**Failed versus newly created arteriovenous fistula veins in human hemodialysis patients**

An arteriovenous fistula joins a vein to an artery so that a dialysis patient has a high-flow access, and it often fails when smooth muscle and matrix build up inside the vein wall, a process called neointimal hyperplasia. Vein tissue from the anastomosis site of fistulas that failed this way was compared with cephalic vein taken at first fistula surgery in other patients with end-stage renal disease.

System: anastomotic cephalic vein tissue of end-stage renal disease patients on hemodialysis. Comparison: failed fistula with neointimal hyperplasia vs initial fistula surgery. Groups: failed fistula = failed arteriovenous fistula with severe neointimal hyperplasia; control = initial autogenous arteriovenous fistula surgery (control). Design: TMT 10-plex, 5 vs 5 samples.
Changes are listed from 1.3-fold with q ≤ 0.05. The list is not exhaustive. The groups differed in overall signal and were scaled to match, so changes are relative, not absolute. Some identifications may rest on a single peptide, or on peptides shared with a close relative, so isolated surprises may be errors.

Of 668 proteins tested, 1 was higher and 1 lower in “failed fistula” than in “control”.

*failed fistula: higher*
Gene name,Protein,Fold,q
FBLN5,Fibulin-5,3.1x,0.02

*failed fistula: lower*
Symbol,Protein name,Fold,q
APCS,Serum amyloid P-component,2.3x,0.02

The controls are veins that had never carried arterial flow, so differences may reflect arterialization of the vein as well as failure itself. Fibulin-5, which helps assemble elastic fibres, is higher in the failed veins, in keeping with a remodelled vessel wall. Serum amyloid P component is a plasma protein, so its lower level may partly reflect how much blood or plasma the tissue held.